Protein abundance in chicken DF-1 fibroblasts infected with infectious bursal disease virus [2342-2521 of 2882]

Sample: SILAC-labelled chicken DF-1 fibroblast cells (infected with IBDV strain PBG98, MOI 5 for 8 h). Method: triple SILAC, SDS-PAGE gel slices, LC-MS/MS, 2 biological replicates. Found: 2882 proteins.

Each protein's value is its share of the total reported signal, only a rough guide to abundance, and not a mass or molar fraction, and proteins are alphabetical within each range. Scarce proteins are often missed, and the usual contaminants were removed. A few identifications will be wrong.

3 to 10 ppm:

| id | protein name |
| --- | --- |
| ACAP2 | Arf-GAP with coiled-coil, ANK repeat and PH domain-containing protein 2 |
| AFAP1 | Actin filament-associated protein 1 |
| APIP | Methylthioribulose-1-phosphate dehydratase |
| ATG4B | Cysteine protease ATG4B |
| CCDC93 | Coiled-coil domain-containing protein 93 |
| EIF1 | Eukaryotic translation initiation factor 1 |
| EXOC8 | Exocyst complex component 8 |
| FAM210A | Protein FAM210A |
| FAR1 | Fatty acyl-CoA reductase 1 |
| FECH | Ferrochelatase, mitochondrial |
| GLYR1 | Cytokine-like nuclear factor N-PAC |
| GNAI1 | Guanine nucleotide-binding protein G(i) subunit alpha-1 |
| GOLGA7 | Golgin subfamily A member 7 |
| HCCS | Holocytochrome c-type synthase |
| MPP1 | 55 kDa erythrocyte membrane protein |
| NFKB2 | Nuclear factor NF-kappa-B p100 subunit |
| NP_001001778.3 | CKLF-like MARVEL transmembrane domain-containing protein 3 |
| NP_001004407.1 | glycophorin-C |
| NP_001006222.2 | Golgi SNAP receptor complex member 1 |
| NP_001006266.2 | PCI domain-containing protein 2 |
| NP_001006342.2 | myeloid-derived growth factor precursor |
| NP_001006584.2 | dihydrofolate reductase |
| NP_001008465.1 | COMM domain-containing protein 5 |
| NP_001025756.2 | acylamino-acid-releasing enzyme |
| NP_001025782.2 | THO complex subunit 3 |
| NP_001026067.1 | ras-related GTP-binding protein C |
| NP_001026212.3 | tRNA (adenine(58)-N(1))-methyltransferase non-catalytic subunit TRM6 |
| NP_001026395.1 | dnaJ homolog subfamily B member 12 |
| NP_001026451.2 | translation initiation factor eIF2B subunit gamma |
| NP_001026505.2 | ribosomal RNA processing protein 1 homolog B |
| NP_001034383.2 | squalene synthase |
| NP_001034391.1 | gem-associated protein 2 |
| NP_001072971.1 | YEATS domain-containing protein 4 |
| NP_001090997.1 | guanine nucleotide-binding protein G(I)/G(S)/G(O) subunit gamma-2 |
| NP_001185569.1 | dynactin subunit 5 isoform 2 |
| NP_001186314.1 | large ribosomal subunit protein uL23m |
| NP_001244270.2 | secernin-3 |
| NP_001264312.3 | glycosyltransferase 8 domain-containing protein 2 precursor |
| NP_001264333.1 | l-isoaspartyl protein carboxyl methyltransferase, like isoform 2 precursor |
| NP_001264499.2 | putative hydroxypyruvate isomerase |
| NP_001264557.2 | ceroid-lipofuscinosis neuronal protein 6 |
| NP_001264613.1 | F-box/LRR-repeat protein 8 |
| NP_001264811.2 | phosphatidylglycerophosphatase and protein-tyrosine phosphatase 1 |
| NP_001264990.1 | isobutyryl-CoA dehydrogenase, mitochondrial |
| NP_001292090.3 | E3 ubiquitin-protein ligase listerin |
| NP_001336987.2 | interferon induced transmembrane protein 2 |
| NP_001353263.2 | selenide, water dikinase 3 |
| NP_001376260.1 | protein O-GlcNAcase |
| NP_001376375.1 | COMM domain-containing protein 3 |
| NP_001376386.1 | proton-coupled zinc antiporter SLC30A1 |
| NP_001376415.3 | mediator of RNA polymerase II transcription subunit 23 |
| NP_001376433.1 | xyloside xylosyltransferase 1 |
| NP_001383210.1 | serine/threonine-protein kinase TAO3 isoform 2 |
| NP_001383255.1 | WD repeat-containing protein 18 |
| NP_001383923.1 | NADH dehydrogenase [ubiquinone] 1 subunit C2 isoform 1 |
| NP_999839.3 | protocadherin gamma-C3 precursor |
| OPTN | Optineurin |
| P13914 | Arylamine N-acetyltransferase, pineal gland isozyme NAT-3 |
| PDLIM3 | PDZ and LIM domain protein 3 |
| RAB33B | Ras-related protein Rab-33B |
| REL | Proto-oncogene c-Rel |
| RIC8A | Chaperone Ric-8A |
| THOC5 | THO complex subunit 5 homolog |
| TNFAIP1 | BTB/POZ domain-containing adapter for CUL3-mediated RhoA degradation protein 2 |
| UPRT | Uracil phosphoribosyltransferase homolog |
| XP_001234689.4 | 2-iminobutanoate/2-iminopropanoate deaminase |
| XP_003640838.3 | alpha-1,3/1,6-mannosyltransferase ALG2 |
| XP_003641380.2 | ubiquitin-conjugating enzyme E2 L5 isoform X2 |
| XP_003642373.3 | E3 ubiquitin-protein ligase TRIM47 |
| XP_004934641.2 | ubiquitin-associated and SH3 domain-containing protein A isoform X1 |
| XP_004935739.1 | costars family protein ABRACL isoform X1 |
| XP_004935863.1 | zinc finger protein 512 isoform X4 |
| XP_004937932.4 | acylglycerol kinase, mitochondrial |
| XP_004938594.1 | ATP-dependent (S)-NAD(P)H-hydrate dehydratase isoform X5 |
| XP_015128477.1 | N-alpha-acetyltransferase 40 isoform X3 |
| XP_015128509.2 | nuclear RNA export factor 1 |
| XP_015128648.3 | peroxisomal biogenesis factor 19 |
| XP_015128784.2 | glucose-6-phosphatase 3 |
| XP_015131113.1 | scavenger receptor class B member 1 isoform X4 |
| XP_015136820.3 | ubiquitin-protein ligase E3C isoform X1 |
| XP_015137220.1 | kinesin-like protein KIF15 |
| XP_015139866.2 | dihydroxyacetone phosphate acyltransferase isoform X2 |
| XP_015139879.3 | egl nine homolog 1 |
| XP_015140800.1 | transmembrane protein 192 isoform X2 |
| XP_015140967.1 | glucosamine-6-phosphate isomerase 2 isoform X2 |
| XP_015142172.2 | cytosolic 5-nucleotidase 1A |
| XP_015142390.2 | arylsulfatase A isoform X2 |
| XP_015142776.1 | poly(A) polymerase alpha isoform X5 |
| XP_015144221.1 | calcium homeostasis modulator protein 2 |
| XP_015145925.1 | kinesin-associated protein 3 isoform X2 |
| XP_015147310.1 | ATP-dependent DNA/RNA helicase DHX36 |
| XP_015148410.1 | transcriptional regulator QRICH1 isoform X2 |
| XP_015152926.3 | docking protein 2 isoform X2 |
| XP_015152940.3 | deoxyguanosine kinase, mitochondrial |
| XP_015153271.4 | nucleolar GTP-binding protein 2 |
| XP_015154640.2 | striatin-interacting protein 1 isoform X3 |
| XP_015155798.1 | sulfite oxidase isoform X1 |
| XP_024998200.2 | aurora kinase A isoform X2 |
| XP_024998275.2 | fructose-2,6-bisphosphatase TIGAR isoform X3 |
| XP_025001062.2 | la-related protein 4 isoform X3 |
| XP_025003444.1 | dual specificity protein phosphatase 22 |
| XP_025003877.1 | maestro heat-like repeat-containing protein family member 1 isoform X3 |
| XP_040503314.1 | conserved oligomeric Golgi complex subunit 7 isoform X1 |
| XP_040504451.1 | corrinoid adenosyltransferase isoform X1 |
| XP_040504720.1 | E3 ubiquitin-protein ligase RING2-A-like |
| XP_040504897.1 | tenascin isoform X1 |
| XP_040506763.1 | disks large-associated protein 4 isoform X3 |
| XP_040508461.1 | high affinity cGMP-specific 3,5-cyclic phosphodiesterase 9A isoform X3 |
| XP_040508510.1 | chromatin target of PRMT1 protein isoform X4 |
| XP_040509139.1 | junction plakoglobin isoform X1 |
| XP_040509712.1 | required for excision 1-B domain-containing protein |
| XP_040509890.1 | epoxide hydrolase 3-like isoform X1 |
| XP_040509974.1 | START domain-containing protein 10 |
| XP_040552283.1 | probable 2-ketogluconate reductase |
| XP_040552891.1 | atypical kinase COQ8A, mitochondrial isoform X1 |
| XP_040554479.1 | baculoviral IAP repeat-containing protein 6 isoform X11 |
| XP_040554514.1 | COMM domain-containing protein 1 isoform X4 |
| XP_040555056.1 | uncharacterized protein LOC772071 isoform X8 |
| XP_040556838.1 | alpha-(1,6)-fucosyltransferase isoform X1 |
| XP_040558376.1 | leucine-rich repeat protein SHOC-2 isoform X1 |
| XP_040559041.1 | centrosomal protein of 55 kDa isoform X2 |
| XP_040560584.1 | GPI-anchor transamidase isoform X2 |
| XP_040560739.1 | WD repeat-containing protein 47 |
| XP_040560927.1 | eEF1A lysine and N-terminal methyltransferase |
| XP_040561953.1 | LIM and senescent cell antigen-like-containing domain protein 2 isoform X6 |
| XP_040562107.1 | inactive tyrosine-protein kinase PEAK1 isoform X2 |
| XP_040562346.1 | RNA polymerase-associated protein LEO1 isoform X1 |
| XP_046754187.1 | cullin-5 isoform X2 |
| XP_046754393.1 | fibronectin type III domain-containing protein 3B isoform X1 |
| XP_046754892.1 | unconventional myosin-Va isoform X24 |
| XP_046754928.1 | beta-hexosaminidase subunit alpha isoform X1 |
| XP_046755028.1 | kinesin-like protein KIF23 isoform X21 |
| XP_046755327.1 | N-lysine methyltransferase SETD6 isoform X2 |
| XP_046755597.1 | DNA replication complex GINS protein PSF2 isoform X2 |
| XP_046758249.1 | rab GTPase-binding effector protein 1 isoform X4 |
| XP_046759560.1 | microtubule-actin cross-linking factor 1 isoform X18 |
| XP_046759986.1 | integrator complex subunit 3 isoform X3 |
| XP_046760411.1 | sorting nexin-11 isoform X4 |
| XP_046760717.1 | very-long-chain enoyl-CoA reductase isoform X2 |
| XP_046768620.1 | oxysterol-binding protein-related protein 8 isoform X7 |
| XP_046775221.1 | focal adhesion kinase 1 isoform X1 |
| XP_046793812.1 | GDP-mannose 4,6 dehydratase isoform X4 |
| XP_046795095.1 | trafficking protein particle complex subunit 12 isoform X2 |
| XP_046796763.1 | protein SDA1 homolog isoform X1 |
| XP_046797103.1 | uncharacterized protein LOC100857197 isoform X4 |
| XP_046797710.1 | RNA-binding protein Nova-1 isoform X1 |
| XP_046798576.1 | phospholipase DDHD1 isoform X6 |
| XP_046798940.1 | TATA-binding protein-associated factor 172 isoform X2 |
| XP_046799651.1 | pyruvate dehydrogenase kinase, isozyme 1 isoform X1 |
| XP_046799843.1 | SEC14 domain and spectrin repeat-containing protein 1 isoform X2 |
| XP_046800023.1 | mitogen-activated protein kinase kinase kinase 20 isoform X6 |
| XP_046800902.1 | glycogen debranching enzyme isoform X2 |
| XP_414150.1 | cytosolic iron-sulfur assembly component 2B |
| XP_414332.4 | protein bicaudal D homolog 2 isoform X3 |
| XP_415498.1 | prostaglandin E synthase 2 isoform X1 |
| XP_415629.5 | galactokinase isoform X1 |
| XP_415788.2 | inactive C-alpha-formylglycine-generating enzyme 2 isoform X1 |
| XP_416342.2 | protein mono-ADP-ribosyltransferase PARP12 |
| XP_417039.3 | general transcription factor IIF subunit 2 isoform X1 |
| XP_417041.3 | conserved oligomeric Golgi complex subunit 3 isoform X1 |
| XP_417136.3 | mitochondrial intermediate peptidase isoform X1 |
| XP_418818.2 | mitochondrial glycine transporter isoform X1 |
| XP_419059.4 | lysophosphatidylcholine acyltransferase 1 isoform X1 |
| XP_420643.5 | la-related protein 7 isoform X1 |
| XP_420824.2 | nucleolar protein 14 |
| XP_421329.3 | golgin subfamily A member 5 |
| XP_421476.2 | glucosamine 6-phosphate N-acetyltransferase |
| XP_421501.2 | mitochondrial import inner membrane translocase subunit Tim23 |
| XP_421667.3 | ribonuclease P protein subunit p30 |
| XP_421753.2 | survival of motor neuron-related-splicing factor 30 |
| XP_422293.5 | ER degradation-enhancing alpha-mannosidase-like protein 3 isoform X2 |
| XP_422748.2 | eukaryotic translation initiation factor 4E type 2 isoform X4 |
| XP_422785.3 | 39S ribosomal protein L47, mitochondrial isoform X1 |
| XP_423823.7 | transcription factor BTF3 |
| XP_424187.4 | all-trans-retinol 13,14-reductase |
| XP_424610.3 | ketimine reductase mu-crystallin isoform X1 |
| XP_425908.2 | MAU2 chromatid cohesion factor homolog |
| XP_426439.2 | rho GTPase-activating protein 5 |
| XP_429175.3 | UV excision repair protein RAD23 homolog B isoform X1 |
| YP_010037849.1 | NADH dehydrogenase subunit 4 (mitochondrion) |